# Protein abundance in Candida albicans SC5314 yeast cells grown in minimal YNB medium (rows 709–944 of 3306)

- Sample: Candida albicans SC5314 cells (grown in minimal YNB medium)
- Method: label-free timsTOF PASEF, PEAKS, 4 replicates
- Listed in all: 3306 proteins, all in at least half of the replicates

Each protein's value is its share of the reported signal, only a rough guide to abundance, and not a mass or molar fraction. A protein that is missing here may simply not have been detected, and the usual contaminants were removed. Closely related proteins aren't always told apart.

gene,protein id,protein name,share (%)
OLE1,Q5A747,Acyl-CoA desaturase,0.015
orf19.12961,Q5AC35,Ubiq_cyt_C_chap domain-containing protein,0.015
UGA1,A0A1D8PH55,4-aminobutyrate aminotransferase,0.015
PST1,A0A1D8PHR5,NAD(P)H quinone oxidoreductase PST1,0.015
orf19.12007,A0A1D8PCL4,Metal-dependent protein hydrolase,0.015
ADI1,Q59WJ5,Acireductone dioxygenase,0.015
PST2,Q59Y37,NAD(P)H quinone oxidoreductase PST2,0.015
ERG9,A0A1D8PI71,Squalene synthase ERG9,0.015
BAT21,A0A1D8PH42,Branched-chain-amino-acid aminotransferase,0.015
orf19.12079,A0A1D8PLD7,DLH domain-containing protein,0.015
orf19.14143,A0A1D8PDC7,37S ribosomal protein rsm28,0.015
LYS21,Q59VG1,homocitrate synthase,0.015
GLC7,Q59N42,Serine/threonine-protein phosphatase,0.015
CCT6,A0A1D8PMN9,Chaperonin-containing T-complex subunit,0.015
SOD2,Q5A8Z4,Superoxide dismutase,0.014
CRM1,A0A1D8PRR9,Exportin,0.014
PPH21,A0A1D8PJ80,Serine/threonine-protein phosphatase,0.014
MRT4,Q5AC00,Ribosome assembly factor mrt4,0.014
orf19.11043,A0A1D8PHE0,Mitochondrial 37S ribosomal protein MRPS35,0.014
ILV1,Q59P56,Threonine dehydratase,0.014
CTA3,A0A1D8PF53,Cta3p,0.014
TRP3,A0A1D8PFC8,Multifunctional tryptophan biosynthesis protein,0.014
APR1,Q59U59,Proteinase A,0.014
orf19.9035,Q5ALW6,Glutamine-dependent NAD(+) synthetase,0.014
orf19.11680,Q59NG6,Mitochondrial 37S ribosomal protein PET123,0.014
NMT1,P30418,Glycylpeptide N-tetradecanoyltransferase,0.014
SPT6,Q3MNT0,Transcription elongation factor SPT6,0.014
orf19.11670,A0A1D8PPG2,ADF-H domain-containing protein,0.014
APT1,Q5ALX8,Adenine phosphoribosyltransferase,0.014
CPA2,Q5A8A6,Carbamoyl-phosphate synthase (Glutamine-hydrolyzing),0.014
RSP5,Q59Y21,E3 ubiquitin-protein ligase,0.014
orf19.12103,Q5AML3,Oxidoreductase,0.014
orf19.14155,A0A1D8PMB2,Elongator subunit,0.014
BMS1,A0A1D8PJ43,GTPase,0.014
SIS1,Q59V92,Type II HSP40 co-chaperone,0.014
SGT1,A0A1D8PIG5,Co-chaperone,0.014
TIM8,Q59MI8,Mitochondrial import inner membrane translocase subunit TIM8,0.014
orf19.12848,Q5A7S3,Cysteine sulfinic acid decarboxylase,0.014
orf19.8208,A0A1D8PN11,TYR_PHOSPHATASE_2 domain-containing protein,0.014
MRPS9,O94150,Small ribosomal subunit protein uS9m,0.013
orf19.9815,Q59Z25,Mitochondrial nucleoid protein,0.013
UTP13,A0A1D8PNG5,Utp13p,0.013
APA2,A0A1D8PQ57,Bifunctional AP-4-A phosphorylase/ADP sulfurylase,0.013
orf19.11272,A0A1D8PM60,Topoisomerase II-associated protein PAT1,0.013
CYP5,A0A1D8PKL0,Peptidyl-prolyl cis-trans isomerase,0.013
VID27,A0A1D8PP94,Vid27p,0.013
TPS3,A0A1D8PIS4,Trehalose 6-phosphate synthase/phosphatase complex subunit,0.013
orf19.8815,A0A1D8PE78,Importin-alpha export receptor,0.013
orf19.10181,A0A1D8PLT5,XPGI domain-containing protein,0.013
orf19.6658,A0A1D8PNP4,N-acetyltransferase domain-containing protein,0.013
TPS1,Q92410,"Alpha,alpha-trehalose-phosphate synthase [UDP-forming]",0.013
COX6,A0A1D8PH08,"Cytochrome c oxidase subunit 6, mitochondrial",0.013
UBP6,A0A1D8PC77,Ubiquitin carboxyl-terminal hydrolase,0.013
FMA1,A0A1D8PDA4,Fma1p,0.013
CDC10,P39827,Cell division control protein 10,0.013
ARX1,Q5AI37,Probable metalloprotease ARX1,0.013
CDC37,Q8X1E6,Hsp90 co-chaperone Cdc37,0.013
ARP2,A0A1D8PTX1,Actin-related protein 2,0.013
orf19.10251,Q5AF71,Putative phosphotransferase,0.013
orf19.13116,A0A1D8PL12,MHD domain-containing protein,0.013
URA4,Q5A1L8,dihydroorotase,0.013
RPN10,Q59X29,Proteasome regulatory particle base subunit,0.013
IFE2,A0A1D8PSZ0,Ife2p,0.013
orf19.9194,A0A1D8PJD2,Deoxyhypusine synthase,0.013
DPM1,A0A1D8PEA2,Dolichol-phosphate mannosyltransferase subunit 1,0.013
DOG1,A0A1D8PPR2,2-deoxyglucose-6-phosphatase,0.013
NRG1,Q5A0E5,Transcriptional regulator NRG1,0.013
GIS2,Q59YJ9,mRNA-binding translational activator,0.013
CIP1,A0A1D8PPI6,Cip1p,0.013
orf19.9137,A0A1D8PGL1,Endoplasmic reticulum transmembrane protein,0.013
NIT3,Q59WF0,Putative hydrolase,0.013
FMP52,Q5AP65,"Protein FMP52, mitochondrial",0.013
orf19.7368,A0A1D8PKD0,Nuclear and cytoplasmic polyadenylated RNA-binding protein PUB1,0.012
TOM20,Q5AIA0,Mitochondrial import receptor subunit TOM20,0.012
MMS2,A0A1D8PFF9,E2 ubiquitin-conjugating protein,0.012
orf19.9344,A0A1D8PIM4,ubiquitinyl hydrolase 1,0.012
RET2,A0A1D8PND9,Coatomer subunit delta,0.012
DBP3,Q5APT8,ATP-dependent RNA helicase DBP3,0.012
DUT1,P0CY19,Deoxyuridine 5'-triphosphate nucleotidohydrolase,0.012
orf19.6867,A0A1D8PHE5,Cytochrome b5 heme-binding domain-containing protein,0.012
NTH1,A0A1D8PRR3,Trehalase,0.012
APE3,A0A1D8PI95,Peptide hydrolase,0.012
STH1,A0A1D8PJG4,RSC chromatin remodeling complex ATPase subunit,0.012
TRA1,A0A1D8PPL1,Histone acetyltransferase,0.012
MRPL40,Q5A6S0,Mitochondrial 54S ribosomal protein YmL40,0.012
orf19.5682,A0A1D8PMU8,Importin subunit alpha,0.012
orf19.9226,A0A1D8PJA9,Pal1-domain-containing protein,0.012
orf19.7097,A0A1D8PQJ1,RRM domain-containing protein,0.012
RPL40B,A0A1D8PL68,Large ribosomal subunit protein eL40,0.012
orf19.12805,Q5A5Q4,Ubiquitin domain-containing protein DSK2,0.012
FBP1,A0A1D8PKW2,fructose-bisphosphatase,0.012
orf19.10829,Q5A915,Thioredoxin-like protein 1,0.012
ARC19,A0A1D8PRU4,Actin-related protein 2/3 complex subunit 4,0.012
ADE2,Q92210,Phosphoribosylaminoimidazole carboxylase,0.012
TSR1,Q5A346,Tsr1p,0.012
NCP1,A0A1D8PLR7,NADPH--cytochrome P450 reductase,0.012
orf19.12591,A0A1D8PRA6,La-related protein 1,0.012
ATP3,A0A1D8PRY3,ATP synthase subunit gamma,0.012
orf19.14172,A0A1D8PHG1,Oxysterol-binding protein,0.012
YTM1,Q5APF0,Ribosome biogenesis protein YTM1,0.012
UAP1,A0A1D8PNG6,UDP-N-acetylglucosamine diphosphorylase,0.012
PRE3,A0A1D8PK85,proteasome endopeptidase complex,0.012
orf19.12668,Q59KY7,Mitochondrial 37S ribosomal protein RSM18,0.012
HBR1,Q8TG40,Adenylate kinase isoenzyme 6 homolog HBR1,0.012
SUR7,Q5A4M8,Protein SUR7,0.012
orf19.10875,A0A1D8PLT6,Mitochondrial 54S ribosomal protein YmL22,0.012
orf19.11759,Q5AG96,JAB_MPN domain-containing protein,0.012
PRE8,A0A1D8PTY6,Proteasome core particle subunit alpha 2,0.012
BUD7,Q59N76,Exomer complex subunit,0.012
orf19.12625,G1UAZ9,"ATP synthase-coupling factor 6, mitochondrial",0.012
RSM10,Q5ADT9,Small ribosomal subunit protein uS10m,0.012
CAALFM_C502400WA,Q5AGD1,Acyl-protein thioesterase 1,0.012
TIM44,Q5A7M2,Mitochondrial import inner membrane translocase subunit TIM44,0.012
orf19.9785,Q59Z55,Aldo_ket_red domain-containing protein,0.012
GLO2,A0A1D8PID4,hydroxyacylglutathione hydrolase,0.012
orf19.7244,A0A1D8PFV6,FAA_hydrolase domain-containing protein,0.011
KEM1,A0A1D8PFP3,5'-3' exoribonuclease 1,0.011
orf19.13501,A0A1D8PC56,Glucose-signaling factor 2,0.011
GUT2,A0A1D8PMP1,Glycerol-3-phosphate dehydrogenase,0.011
LHS1,A0A1D8PGU0,Hsp70 family chaperone,0.011
orf19.12268,A0A1D8PEK8,DUF221-domain-containing protein,0.011
RFA2,Q59Z33,Rfa2p,0.011
ERB1,Q59VP7,Ribosome biogenesis protein ERB1,0.011
orf19.12971,A0A1D8PPX6,NAD(P)-binding protein,0.011
ERG11,P10613,Lanosterol 14-alpha demethylase,0.011
CDC12,A0A1D8PCY5,Septin,0.011
orf19.14145,A0A1D8PDC2,SANT domain-containing protein,0.011
orf19.9251,A0A1D8PJA6,NAD(P)-bd_dom domain-containing protein,0.011
ATP20,Q59M30,F1F0 ATP synthase subunit g,0.011
orf19.12561,A0A1D8PE79,Oxysterol-binding protein related protein,0.011
PAN1,Q5AHB1,Actin cytoskeleton-regulatory complex protein PAN1,0.011
RRP15,A0A1D8PIJ2,Rrp15p,0.011
QCR8,A0A1D8PHA2,"Cytochrome b-c1 complex subunit 8, mitochondrial",0.011
GCF1,Q59QB8,Gcf1p,0.011
orf19.8584,Q5A4X7,ribose-phosphate diphosphokinase,0.011
SLA1,Q5ALV2,Actin cytoskeleton-regulatory complex protein SLA1,0.011
TAF14,A0A1D8PH31,TATA-binding protein-associated factor,0.011
orf19.9123,A0A1D8PGJ9,Mitochondrial K+-H+ exchange-related-domain-containing protein,0.011
IST2,A0A1D8PE41,Ist2p,0.011
POB3,Q5ALL8,FACT complex subunit POB3,0.011
ATP14,A0A1D8PHL7,F1F0 ATP synthase subunit h,0.011
orf19.14133,A0A1D8PDB1,SHNi-TPR domain-containing protein,0.011
RSM25,Q5AQ57,Small ribosomal subunit protein mS23,0.011
ARG5:6,A0A1D8PEI6,Bifunctional acetylglutamate kinase/N-acetyl-gamma-glutamyl-phosphate reductase,0.011
MAP2,Q59LF9,Methionine aminopeptidase 2,0.011
orf19.9233,A0A1D8PJB5,beta-glucosidase,0.01
ARC15,Q59RN2,Actin-related protein 2/3 complex subunit 5,0.01
orf19.7108,A0A1D8PQI4,Ribulose-phosphate 3-epimerase,0.01
LEU42,A0A1D8PIF8,2-isopropylmalate synthase,0.01
orf19.2533.1,A0A1D8PRY9,Protein transport protein Sec61 subunit beta,0.01
RPN12,Q59SD0,Proteasome regulatory particle lid subunit,0.01
KEL1,Q5AB80,Kel1p,0.01
orf19.11991,A0A1D8PH56,Folylpolyglutamate synthase,0.01
orf19.11504,Q5AK00,RRM domain-containing protein,0.01
orf19.14214,A0A1D8PJR4,SAP domain-containing protein,0.01
PMT2,Q5ADM9,Dolichyl-phosphate-mannose--protein mannosyltransferase 2,0.01
CDC11,G1UB61,Septin CDC11,0.01
orf19.10434,A0A1D8PMJ1,"Genetic interactor of prohibitins 3, mitochondrial",0.01
YCP4,A0A1D8PT03,NAD(P)H quinone oxidoreductase YCP4,0.01
PHR1,P43076,pH-responsive protein 1,0.01
HAS1,Q5AK59,ATP-dependent RNA helicase HAS1,0.01
POT1,A0A1D8PRL6,Acetyl-CoA C-acyltransferase,0.01
orf19.13170,A0A1D8PQ89,Mitochondrial 37S ribosomal protein MRP4,0.01
SRV2,Q5A6P9,Adenylyl cyclase-associated protein,0.01
orf19.13428,Q5AN96,Elongation of fatty acids protein,0.01
orf19.7522,A0A1D8PRL8,Aminotran_1_2 domain-containing protein,0.01
orf19.9797,A0A1D8PHU4,DUF1682-domain-containing protein,0.01
SIN3,A0A1D8PCC3,Transcriptional regulator,0.01
CYB2,Q5AKX8,L-lactate dehydrogenase (cytochrome),0.01
orf19.10521,A0A1D8PCX0,Tricalbin-3,0.01
IRO1,Q5AJ77,Transcription factor IRO1,0.01
orf19.7322,A0A1D8PTY0,Polysacc_synt_4 domain-containing protein,0.01
orf19.13486,Q5ABA5,Alpha/beta hydrolase,0.01
orf19.10946,Q5A4J9,Oxidored_FMN domain-containing protein,0.01
GPD1,Q59XU9,Glycerol-3-phosphate dehydrogenase,0.01
orf19.7306,A0A1D8PTW9,Pyridoxine 4-dehydrogenase,0.01
RPS30,A0A1D8PSK2,Small ribosomal subunit protein eS30,0.01
orf19.12875,Q5A7P6,Mitochondrial 54S ribosomal protein RML2,0.01
orf19.12968,Q5AC28,Outer membrane lipoprotein carrier protein LolA,0.0099
SOU1,P87219,Sorbose reductase SOU1,0.0099
CDC55,Q5ALV8,Protein phosphatase PP2A regulatory subunit B,0.0099
PHM7,A0A1D8PI19,Phm7p,0.0099
MIC60,Q5A044,MICOS complex subunit MIC60,0.0098
PLC2,Q5A0L4,Plc2p,0.0098
orf19.8089,Q5A283,Bifunctional AAA family ATPase chaperone/translocase,0.0098
YPT31,A0A1D8PTI2,Rab family GTPase,0.0098
orf19.6264.3,A0A1D8PDT9,PRA1 family protein,0.0097
YHM1,A0A1D8PPR4,Mitochondrial thiamine pyrophosphate carrier 1,0.0097
HEM15,Q59U72,Ferrochelatase,0.0097
MRPL27,Q5AHY8,Mitochondrial 54S ribosomal protein YmL27,0.0097
SMI1,A0A1D8PE53,Smi1p,0.0097
GAL1,Q59VY8,Galactokinase,0.0097
ARC40,A0A1D8PT60,Actin-related protein 2/3 complex subunit,0.0097
CAP01,Q5A893,F-actin-capping protein subunit alpha,0.0097
HGT6,Q5AD47,Hexose transporter,0.0097
MRPL4,Q59RP7,Large ribosomal subunit protein uL29m,0.0096
orf19.10695,A0A1D8PNA3,Peptide alpha-N-acetyltransferase complex A subunit,0.0096
orf19.6828.1,A0A1D8PKK1,Translocon subunit,0.0096
URA9,Q874I4,"Dihydroorotate dehydrogenase (quinone), mitochondrial",0.0096
ARC35,Q5AA47,Arp2/3 complex 34 kDa subunit,0.0096
ATP19,A0A1D8PFD4,F1F0 ATP synthase subunit k,0.0096
PRN4,Q5AA23,Prn4p,0.0095
MEU1,Q59ST1,S-methyl-5'-thioadenosine phosphorylase,0.0095
LOC1,Q5AJF1,60S ribosomal subunit assembly/export protein LOC1,0.0095
orf19.10056,A0A1D8PRY0,Mitochondrial 37S ribosomal protein MRPS28,0.0094
NOP7,Q59X38,Pescadillo homolog,0.0094
SDS24,Q5A744,Protein SDS23,0.0094
SEC18,A0A1D8PFN6,Vesicular-fusion protein SEC18,0.0094
MAL2,A0A1D8PUB9,"Oligo-1,6-glucosidase IMA1",0.0094
CAALFM_C103600WA,Q5AHZ2,Dolichyl-diphosphooligosaccharide--protein glycosyltransferase subunit delta,0.0094
BRE1,Q5A4X0,E3 ubiquitin-protein ligase BRE1,0.0094
CYB5,A0A1D8PQP7,Cyb5p,0.0094
orf19.14161,Q59T45,Putative amidotransferase,0.0093
SER2,Q5A0H3,phosphoserine phosphatase,0.0093
GGA2,A0A1D8PCX6,Phosphatidylinositol 4-phosphate-binding protein,0.0093
orf19.14040,Q5ADU3,Eukaryotic translation initiation factor 3 subunit H,0.0093
MRPL3,Q5A798,Mitochondrial 54S ribosomal protein YmL3,0.0093
IFD6,A0A1D8PD78,Ifd6p,0.0093
TRM6,Q5A6Q4,tRNA (adenine(58)-N(1))-methyltransferase non-catalytic subunit TRM6,0.0092
SNF1,A0A1D8PN61,non-specific serine/threonine protein kinase,0.0092
EFM5,Q5A653,Protein-lysine N-methyltransferase EFM5,0.0092
SNF4,A0A1D8PQA6,AMP-activated serine/threonine-protein kinase regulatory subunit,0.0091
GRX3,Q5AF81,Monothiol glutaredoxin,0.0091
HEM2,A0A1D8PGU4,Delta-aminolevulinic acid dehydratase,0.0091
HAT1,Q59VF4,Histone acetyltransferase type B catalytic subunit,0.0091
MHR1,Q5A2A2,Large ribosomal subunit protein mL67,0.009
LMO1,A0A1D8PR98,Lmo1p,0.009
CCS1,Q59WC0,Superoxide dismutase 1 copper chaperone,0.009
AMO2,Q59KV5,Amine oxidase,0.009
MGE1,Q5A9E1,GrpE protein homolog,0.0089
orf19.10563,Q5AI07,Aldedh domain-containing protein,0.0089
orf19.8686,A0A1D8PQD4,E2 ubiquitin-conjugating enzyme,0.0089
RPB4,A0A1D8PH80,DNA-directed RNA polymerase II subunit,0.0089
RMD9,Q5A2V2,"RNA-binding protein RMD9, mitochondrial",0.0089
PPX1,Q59X24,Exopolyphosphatase,0.0089
orf19.9091,A0A1D8PGI9,Ubiquitin carboxyl-terminal hydrolase,0.0088